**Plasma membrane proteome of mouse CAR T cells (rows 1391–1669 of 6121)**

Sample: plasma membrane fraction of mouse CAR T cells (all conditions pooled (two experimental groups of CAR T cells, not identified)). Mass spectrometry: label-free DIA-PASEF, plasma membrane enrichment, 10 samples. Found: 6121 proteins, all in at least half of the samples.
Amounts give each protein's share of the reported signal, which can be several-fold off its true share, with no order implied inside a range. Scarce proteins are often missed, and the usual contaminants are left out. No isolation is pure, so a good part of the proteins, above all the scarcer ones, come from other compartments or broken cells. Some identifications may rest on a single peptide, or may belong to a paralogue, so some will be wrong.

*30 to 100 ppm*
Abcb7 Iron-sulfur clusters transporter ABCB7, mitochondrial | known location: mitochondrion
Abcc4 ATP-binding cassette sub-family C member 4 | known location: basolateral cell membrane and apical cell membrane
Acadsb Short/branched chain specific acyl-CoA dehydrogenase, mitochondrial | known location: mitochondrion
Adam19 Disintegrin and metalloproteinase domain-containing protein 19 | known location: membrane
Adcy7 Adenylate cyclase type 7 | known location: membrane
Adss2 Adenylosuccinate synthetase isozyme 2 | known location: cytoplasm and mitochondrion
Ahcyl2 Putative adenosylhomocysteinase 3 | known location: cytoplasm and microsome
Akr1b1 Aldo-keto reductase family 1 member B1 | known location: cytoplasm
Amfr E3 ubiquitin-protein ligase AMFR | known location: endoplasmic reticulum
Ap1b1 AP-1 complex subunit beta-1 | known location: cytoplasmic vesicle and clathrin-coated vesicle membrane
Ap2m1 AP-2 complex subunit mu | known location: cell membrane and membrane
Arfip1 Arfaptin-1 | known location: Golgi
Arhgap1 Rho GTPase-activating protein 1 | known location: cytoplasm
Arhgap30 Rho GTPase-activating protein 30 | known location: cytoplasmic vesicle
Arl6ip1 ADP-ribosylation factor-like protein 6-interacting protein 1 | known location: endomembrane system and endoplasmic reticulum
Arln Sarcoplasmic/endoplasmic reticulum calcium ATPase regulator ARLN | known location: endoplasmic reticulum
Arsb Arylsulfatase B | known location: lysosome and cell surface
Art2b T-cell ecto-ADP-ribosyltransferase 2 | known location: cell membrane
Atp6v0c V-type proton ATPase 16 kDa proteolipid subunit c | known location: cytoplasmic vesicle and clathrin-coated vesicle membrane
Atp6v0d1 V-type proton ATPase subunit d 1 | known location: membrane and lysosome
Atp6v1c1 V-type proton ATPase subunit C 1 | known location: cytoplasmic vesicle and secretory vesicle
Atp6v1g1 V-type proton ATPase subunit G 1 | known location: apical cell membrane
Atp6v1h V-type proton ATPase subunit H | known location: cytoplasmic vesicle and clathrin-coated vesicle membrane
Blmh Bleomycin hydrolase | known location: cytoplasm and cytoplasmic granule
Cand1 Cullin-associated NEDD8-dissociated protein 1 | known location: cytoplasm and nucleus
Capn10 Calpain-10
Casp8 Caspase-8 | known location: cytoplasm and nucleus
Ccr2 C-C chemokine receptor type 2 | known location: cell membrane
Ccr4 C-C chemokine receptor type 4 | known location: cell membrane
Cd200r1 Cell surface glycoprotein CD200 receptor 1 | known location: cell membrane
Cd99l2 CD99 antigen-like protein 2 | known location: cell membrane and cell junction
Chuk Inhibitor of nuclear factor kappa-B kinase subunit alpha | known location: cytoplasm and nucleus
Cip2a Protein CIP2A | known location: cytoplasm and chromosome
Clcc1 Chloride channel CLIC-like protein 1 | known location: endoplasmic reticulum
Clint1 Clathrin interactor 1 | known location: cytoplasm and perinuclear region
Cnbp CCHC-type zinc finger nucleic acid binding protein | known location: nucleus and cytoplasm
Cog2 Conserved oligomeric Golgi complex subunit 2 | known location: Golgi
Cog5 Conserved oligomeric Golgi complex subunit 5 | known location: cytoplasm and cytosol
Coq6 Ubiquinone biosynthesis monooxygenase COQ6, mitochondrial | known location: mitochondrion and Golgi
Coq9 Ubiquinone biosynthesis protein COQ9, mitochondrial | known location: mitochondrion
Coro2a Coronin-2A
Cotl1 Coactosin-like protein | known location: cytoplasm and cytoskeleton
Cox6a1 Cytochrome c oxidase subunit 6A1, mitochondrial | known location: mitochondrion
Cpne1 Copine-1 | known location: nucleus and cytoplasm
Cpox Oxygen-dependent coproporphyrinogen-III oxidase, mitochondrial | known location: mitochondrion
Cpsf3 Cleavage and polyadenylation specificity factor subunit 3 | known location: nucleus
Cpt2 Carnitine O-palmitoyltransferase 2, mitochondrial | known location: mitochondrion
Crkl Crk-like protein
Csnk1g3 Casein kinase I isoform gamma-3 | known location: cytoplasm
Csnk2a1 Casein kinase II subunit alpha | known location: nucleus
Ctsc Dipeptidyl peptidase 1 | known location: lysosome
Cyba Cytochrome b-245 light chain | known location: cell membrane
Dars2 Aspartate--tRNA ligase, mitochondrial | known location: mitochondrion
Dbnl Drebrin-like protein | known location: cytoplasm and cytoskeleton
Ddx19a ATP-dependent RNA helicase DDX19A | known location: cytoplasm and nucleus
Ddx20 Probable ATP-dependent RNA helicase DDX20 | known location: cytoplasm and nucleus
Ddx46 Probable ATP-dependent RNA helicase DDX46 | known location: nucleus and cajal body
Decr1 2,4-dienoyl-CoA reductase [(3E)-enoyl-CoA-producing], mitochondrial | known location: mitochondrion
Dek Protein DEK | known location: nucleus
Dglucy D-glutamate cyclase, mitochondrial | known location: mitochondrion
Dhrs7 Dehydrogenase/reductase SDR family member 7 | known location: endoplasmic reticulum
Dhx30 ATP-dependent RNA helicase DHX30 | known location: cytoplasm and mitochondrion
Dmac1 Distal membrane-arm assembly complex protein 1 | known location: mitochondrion
Dnaja2 DnaJ homolog subfamily A member 2 | known location: membrane
Dnm1l Dynamin-1-like protein | known location: cytoplasm and cytosol
Dnpep Aspartyl aminopeptidase | known location: cytoplasm
Dus2 tRNA-dihydrouridine(20) synthase [NAD(P)+]-like | known location: cytoplasm and endoplasmic reticulum
E2f4 Transcription factor E2F4 | known location: nucleus
Eef1b Elongation factor 1-beta
Eif1 Eukaryotic translation initiation factor 1 | known location: cytoplasm
Eif3f Eukaryotic translation initiation factor 3 subunit F | known location: cytoplasm
Eif3g Eukaryotic translation initiation factor 3 subunit G | known location: cytoplasm and nucleus
Eif3h Eukaryotic translation initiation factor 3 subunit H | known location: cytoplasm
Eif3j1 Eukaryotic translation initiation factor 3 subunit J-A | known location: cytoplasm
Eif4g3 Eukaryotic translation initiation factor 4 gamma 3
Eif5 Eukaryotic translation initiation factor 5 | known location: cytoplasm
Elac2 Zinc phosphodiesterase ELAC protein 2 | known location: mitochondrion and nucleus
Elp1 Elongator complex protein 1 | known location: cytoplasm and nucleus
Eng Endoglin | known location: cell membrane
Enpp4 Bis(5'-adenosyl)-triphosphatase enpp4 | known location: cell membrane
ENSEMBL:ENSBTAP00000032840
Entpd5 Ectonucleoside triphosphate diphosphohydrolase 5 | known location: endoplasmic reticulum and secreted
Epha2 Ephrin type-A receptor 2 | known location: cell membrane and cell projection
Ephb2 Ephrin type-B receptor 2 | known location: cell membrane and cell projection
Fam136a Protein FAM136A
Fcho1 F-BAR domain only protein 1 | known location: membrane and clathrin-coated pit
Fkbp4 Peptidyl-prolyl cis-trans isomerase FKBP4 | known location: cytoplasm and cytosol
Flii Protein flightless-1 homolog | known location: nucleus and cytoplasm
Fnbp1 Formin-binding protein 1 | known location: cytoplasm and cytoskeleton
G6pdx Glucose-6-phosphate 1-dehydrogenase X | known location: cytoplasm and cytosol
Gak Cyclin-G-associated kinase | known location: cytoplasm and perinuclear region
Gapvd1 GTPase-activating protein and VPS9 domain-containing protein 1 | known location: membrane and endosome
Gba1 Lysosomal acid glucosylceramidase | known location: lysosome
Gbp2 Guanylate-binding protein 2 | known location: cytoplasmic vesicle membrane and Golgi
Gemin5 Gem-associated protein 5 | known location: nucleus and nucleoplasm
Gfer FAD-linked sulfhydryl oxidase ALR | known location: mitochondrion
Glrx5 Glutaredoxin-related protein 5, mitochondrial | known location: mitochondrion
Gopc Golgi-associated PDZ and coiled-coil motif-containing protein | known location: cytoplasm and Golgi
Grsf1 G-rich sequence factor 1 | known location: mitochondrion
Gstk1 Glutathione S-transferase kappa 1 | known location: mitochondrion
Gstt2 Glutathione S-transferase theta-2 | known location: cytoplasm and cytosol
Gys1 Glycogen [starch] synthase, muscle
Gzmg Granzyme G | known location: cytolytic granule
Hat1 Histone acetyltransferase type B catalytic subunit | known location: nucleus and mitochondrion
Hdac1 Histone deacetylase 1 | known location: nucleus
Hectd1 E3 ubiquitin-protein ligase HECTD1
Hibch 3-hydroxyisobutyryl-CoA hydrolase, mitochondrial | known location: mitochondrion
Hnrnpdl Heterogeneous nuclear ribonucleoprotein D-like | known location: nucleus and cytoplasm
Hps1 BLOC-3 complex member HPS1
Hsd11b1 11-beta-hydroxysteroid dehydrogenase 1 | known location: endoplasmic reticulum
Huwe1 E3 ubiquitin-protein ligase HUWE1 | known location: cytoplasm and nucleus
Hyal2 Hyaluronidase-2 | known location: cell membrane
Iars1 Isoleucine--tRNA ligase, cytoplasmic | known location: cytoplasm and cytosol
Il16 Pro-interleukin-16 | known location: secreted and cytoplasm
Ilk Scaffold protein ILK | known location: cell junction and focal adhesion
Irgm2 Immunity-related GTPase family M protein 2 | known location: cytoplasmic vesicle membrane and Golgi
Itfg1 T-cell immunomodulatory protein | known location: secreted and membrane
Itpr3 Inositol 1,4,5-trisphosphate-gated calcium channel ITPR3 | known location: endoplasmic reticulum and cytoplasmic vesicle
Kcnq5 Potassium voltage-gated channel subfamily KQT member 5 | known location: cell membrane
Keap1 Kelch-like ECH-associated protein 1 | known location: cytoplasm and nucleus
Khdrbs1 KH domain-containing, RNA-binding, signal transduction-associated protein 1 | known location: nucleus and cytoplasm
Kif15 Kinesin-like protein KIF15 | known location: cytoplasm and cytoskeleton
Kpna1 Importin subunit alpha-5 | known location: cytoplasm and nucleus
Lamc1 Laminin subunit gamma-1 | known location: secreted and extracellular space
Lilrb4b Leukocyte immunoglobulin-like receptor subfamily B member 4B | known location: cell membrane
Lta4h Leukotriene A-4 hydrolase | known location: cytoplasm
Macroh2a1 Core histone macro-H2A.1 | known location: nucleus and chromosome
Mad1l1 Mitotic spindle assembly checkpoint protein MAD1 | known location: nucleus and chromosome
Mad2l1 Mitotic spindle assembly checkpoint protein MAD2A | known location: nucleus and chromosome
Magoh Protein mago nashi homolog | known location: nucleus and cytoplasm
Magt1 Dolichyl-diphosphooligosaccharide--protein glycosyltransferase subunit MAGT1 | known location: cell membrane and endoplasmic reticulum
Mapk1 Mitogen-activated protein kinase 1 | known location: cytoplasm and cytoskeleton
Mcl1 Induced myeloid leukemia cell differentiation protein Mcl-1 homolog | known location: membrane and cytoplasm
Mif Macrophage migration inhibitory factor | known location: secreted and cytoplasm
Mms19 MMS19 nucleotide excision repair protein homolog | known location: nucleus and cytoplasm
Mob4 MOB-like protein phocein | known location: cytoplasm and perinuclear region
Mrps18b Small ribosomal subunit protein mS40 | known location: mitochondrion
Mrps22 Small ribosomal subunit protein mS22 | known location: mitochondrion
Mrps9 Small ribosomal subunit protein uS9m | known location: mitochondrion
Mrrf Ribosome-recycling factor, mitochondrial | known location: mitochondrion
Msto1 Protein misato homolog 1 | known location: mitochondrion and cytoplasm
Mtap S-methyl-5'-thioadenosine phosphorylase | known location: cytoplasm and nucleus
Mthfd1 C-1-tetrahydrofolate synthase, cytoplasmic | known location: cytoplasm
Myo1f Unconventional myosin-If
Nampt Nicotinamide phosphoribosyltransferase | known location: nucleus and cytoplasm
Ncln BOS complex subunit NCLN | known location: endoplasmic reticulum
Ndufb5 NADH dehydrogenase [ubiquinone] 1 beta subcomplex subunit 5, mitochondrial | known location: mitochondrion
Nenf Neudesin | known location: secreted and extracellular space
Nfs1 Cysteine desulfurase | known location: mitochondrion
Niban1 Protein Niban 1 | known location: cytoplasm and membrane
Nt5dc3 5'-nucleotidase domain-containing protein 3
Nup107 Nuclear pore complex protein Nup107 | known location: nucleus and nuclear pore complex
Nup35 Nucleoporin NUP35 | known location: nucleus and nuclear pore complex
Ofd1 Centriole and centriolar satellite protein OFD1 | known location: cytoplasm and cytoskeleton
Opa1 Dynamin-like GTPase OPA1, mitochondrial | known location: mitochondrion
Osbpl8 Oxysterol-binding protein-related protein 8 | known location: endoplasmic reticulum and nucleus
P2ry10 Putative P2Y purinoceptor 10 | known location: cell membrane
Padi2 Protein-arginine deiminase type-2 | known location: cytoplasm
Park7 Parkinson disease protein 7 homolog | known location: cell membrane and cytoplasm
Parn Poly(A)-specific ribonuclease PARN | known location: nucleus and cytoplasm
Parp1 Poly [ADP-ribose] polymerase 1 | known location: chromosome and nucleus
Pcmt1 Protein-L-isoaspartate(D-aspartate) O-methyltransferase | known location: cytoplasm and cytosol
Pcyox1 Prenylcysteine oxidase 1 | known location: lysosome
Pdhx Pyruvate dehydrogenase protein X component, mitochondrial | known location: mitochondrion
Pex14 Peroxisomal membrane protein PEX14 | known location: peroxisome
Pgd 6-phosphogluconate dehydrogenase, decarboxylating | known location: cytoplasm
Pgk2 Phosphoglycerate kinase 2 | known location: cytoplasm
Picalm Phosphatidylinositol-binding clathrin assembly protein | known location: cell membrane and membrane
Pigs GPI-anchor transamidase component PIGS | known location: endoplasmic reticulum
Pik3ap1 Phosphoinositide 3-kinase adapter protein 1 | known location: cytoplasm and cell membrane
Plbd2 Putative phospholipase B-like 2 | known location: lysosome
Plk1 Serine/threonine-protein kinase PLK1 | known location: nucleus and chromosome
Plxnd1 Plexin-D1 | known location: cell membrane and cell projection
Pml Protein PML | known location: nucleus and nucleoplasm
Pola1 DNA polymerase alpha catalytic subunit | known location: nucleus and cytoplasm
Ppa2 Inorganic pyrophosphatase 2, mitochondrial | known location: mitochondrion
Ppat Amidophosphoribosyltransferase
Ppic Peptidyl-prolyl cis-trans isomerase C | known location: cytoplasm
Ppid Peptidyl-prolyl cis-trans isomerase D | known location: cytoplasm and nucleus
Ppp1r9b Neurabin-2 | known location: cytoplasm and cytoskeleton
Ppp6r3 Serine/threonine-protein phosphatase 6 regulatory subunit 3 | known location: cytoplasm and nucleus
Prkar1a cAMP-dependent protein kinase type I-alpha regulatory subunit | known location: cell membrane
Prkch Protein kinase C eta type | known location: cytoplasm
Prmt5 Protein arginine N-methyltransferase 5 | known location: cytoplasm and nucleus
Prxl2a Peroxiredoxin-like 2A | known location: cytoplasm and secreted
Psma6 Proteasome subunit alpha type-6 | known location: cytoplasm and nucleus
Psma7 Proteasome subunit alpha type-7 | known location: cytoplasm and nucleus
Psmc3 26S proteasome regulatory subunit 6A | known location: cytoplasm and nucleus
Psmd1 26S proteasome non-ATPase regulatory subunit 1
Psmd3 26S proteasome non-ATPase regulatory subunit 3
Psme3 Proteasome activator complex subunit 3 | known location: nucleus and cytoplasm
Ptpn2 Tyrosine-protein phosphatase non-receptor type 2 | known location: endoplasmic reticulum and nucleus
Ptprs Receptor-type tyrosine-protein phosphatase S | known location: cell membrane and cell projection
Ptrh2 Peptidyl-tRNA hydrolase 2, mitochondrial | known location: mitochondrion
Qki KH domain-containing RNA-binding protein QKI | known location: cytoplasm and nucleus
Rab11fip1 Rab11 family-interacting protein 1 | known location: recycling endosome and cytoplasmic vesicle
Rab27b Ras-related protein Rab-27B | known location: membrane and late endosome
Rab5b Ras-related protein Rab-5B | known location: cell membrane and early endosome membrane
Rad51 DNA repair protein RAD51 homolog 1 | known location: nucleus and cytoplasm
Rars2 Probable arginine--tRNA ligase, mitochondrial | known location: mitochondrion
Rbm19 Probable RNA-binding protein 19 | known location: nucleus and nucleolus
Rbms1 RNA-binding motif, single-stranded-interacting protein 1 | known location: nucleus
Rfc2 Replication factor C subunit 2 | known location: nucleus
Rhot1 Mitochondrial Rho GTPase 1 | known location: mitochondrion
Riok3 Serine/threonine-protein kinase RIO3 | known location: cytoplasm
Rpa1 Replication protein A 70 kDa DNA-binding subunit | known location: nucleus and pml body
Rpl10a Large ribosomal subunit protein uL1 | known location: cytoplasm
Rpl12 Large ribosomal subunit protein uL11 | known location: cytoplasm
Rpl14 Large ribosomal subunit protein eL14 | known location: cytoplasm
Rpl18a Large ribosomal subunit protein eL20 | known location: cytoplasm
Rpl23a Large ribosomal subunit protein uL23 | known location: cytoplasm and nucleus
Rpl28 Large ribosomal subunit protein eL28 | known location: cytoplasm
Rpl34 Large ribosomal subunit protein eL34 | known location: cytoplasm and cytosol
Rpl7 Large ribosomal subunit protein uL30 | known location: cytoplasm
Rraga Ras-related GTP-binding protein A | known location: cytoplasm and nucleus
Rrbp1 Ribosome-binding protein 1 | known location: endoplasmic reticulum
Rrm2 Ribonucleoside-diphosphate reductase subunit M2 | known location: cytoplasm and nucleus
Sars1 Serine--tRNA ligase, cytoplasmic | known location: cytoplasm and nucleus
Sbf1 Myotubularin-related protein 5 | known location: cytoplasm and perinuclear region
Scrib Protein scribble homolog | known location: cell membrane and cell junction
Sdhd Succinate dehydrogenase [ubiquinone] cytochrome b small subunit, mitochondrial | known location: mitochondrion
Sec11a Signal peptidase complex catalytic subunit SEC11A | known location: endoplasmic reticulum
Sel1l Protein sel-1 homolog 1 | known location: endoplasmic reticulum
Sf1 Splicing factor 1 | known location: nucleus
Sipa1l1 Signal-induced proliferation-associated 1-like protein 1 | known location: cytoplasm and cytoskeleton
Skp1 S-phase kinase-associated protein 1
Slc12a2 Solute carrier family 12 member 2 | known location: basolateral cell membrane
Slc12a4 Solute carrier family 12 member 4 | known location: cell membrane
Slc1a4 Neutral amino acid transporter A | known location: membrane and melanosome
Slc25a20 Mitochondrial carnitine/acylcarnitine carrier protein | known location: mitochondrion
Slc25a24 Mitochondrial adenyl nucleotide antiporter SLC25A24 | known location: mitochondrion
Slc26a2 Sulfate transporter | known location: cell membrane and apical cell membrane
Slc39a8 Metal cation symporter ZIP8 | known location: cell membrane and apical cell membrane
Slc7a3 Cationic amino acid transporter 3 | known location: cell membrane
Slco4a1 Solute carrier organic anion transporter family member 4A1 | known location: cell membrane
Smad2 Mothers against decapentaplegic homolog 2 | known location: cytoplasm and nucleus
Sptbn1 Spectrin beta chain, non-erythrocytic 1 | known location: cytoplasm and cytoskeleton
Srgap2 SLIT-ROBO Rho GTPase-activating protein 2 | known location: cell membrane and cell projection
Srsf10 Serine/arginine-rich splicing factor 10 | known location: nucleus
St13 Hsc70-interacting protein | known location: cytoplasm
Stat4 Signal transducer and activator of transcription 4 | known location: cytoplasm and nucleus
Stc2 Stanniocalcin-2 | known location: secreted
Stk24 Serine/threonine-protein kinase 24 | known location: cytoplasm and nucleus
Stk26 Serine/threonine-protein kinase 26 | known location: cytoplasm and Golgi
Strn Striatin | known location: cytoplasm and membrane
Stx12 Syntaxin-12 | known location: endosome membrane and Golgi
Stx8 Syntaxin-8 | known location: membrane
Sumo1 Small ubiquitin-related modifier 1 | known location: nucleus and cytoplasm
Supt5h Transcription elongation factor SPT5 | known location: nucleus
Sypl1 Synaptophysin-like protein 1 | known location: cytoplasmic vesicle membrane and melanosome
Tars2 Threonine--tRNA ligase, mitochondrial | known location: mitochondrion
Tax1bp1 Tax1-binding protein 1 homolog | known location: cytoplasm and mitochondrion
Tefm Transcription elongation factor, mitochondrial | known location: mitochondrion
Tes Testin | known location: cytoplasm and cell junction
Tex2 Testis-expressed protein 2 | known location: endoplasmic reticulum and nucleus
Thada tRNA (32-2'-O)-methyltransferase regulator THADA
Tmc4 Voltage-gated chloride channel TMC4 | known location: membrane
Tmco1 Calcium load-activated calcium channel | known location: endoplasmic reticulum and Golgi
Tmed2 Transmembrane emp24 domain-containing protein 2 | known location: cytoplasmic vesicle membrane and cytoplasmic vesicle
Tmem123 Porimin | known location: membrane
Tmem165 Putative divalent cation/proton antiporter TMEM165 | known location: Golgi
Tor1b Torsin-1B | known location: endoplasmic reticulum and nucleus
Tor2a Torsin-2A | known location: endoplasmic reticulum
Treml2 Trem-like transcript 2 protein | known location: cell membrane
Trip12 E3 ubiquitin-protein ligase TRIP12 | known location: nucleus and nucleoplasm
Twf2 Twinfilin-2 | known location: cytoplasm and cytoskeleton
Txndc11 Thioredoxin domain-containing protein 11 | known location: endoplasmic reticulum
Ubac2 Ubiquitin-associated domain-containing protein 2 | known location: endoplasmic reticulum
Ube2i SUMO-conjugating enzyme UBC9 | known location: nucleus and cytoplasm
Uck2 Uridine-cytidine kinase 2
Ugcg Ceramide glucosyltransferase | known location: Golgi
Unc5b Netrin receptor UNC5B | known location: cell membrane and membrane raft
Vamp7 Vesicle-associated membrane protein 7 | known location: cytoplasmic vesicle and secretory vesicle membrane
Vasp Vasodilator-stimulated phosphoprotein | known location: cytoplasm and cytoskeleton
Vps13a Intermembrane lipid transfer protein VPS13A | known location: mitochondrion and endoplasmic reticulum
Xrn2 5'-3' exoribonuclease 2 | known location: nucleus and nucleolus
Yipf3 Protein YIPF3 | known location: cell membrane and Golgi
Yme1l1 ATP-dependent zinc metalloprotease YME1L1 | known location: mitochondrion
Zw10 Centromere/kinetochore protein zw10 homolog | known location: cytoplasm and endoplasmic reticulum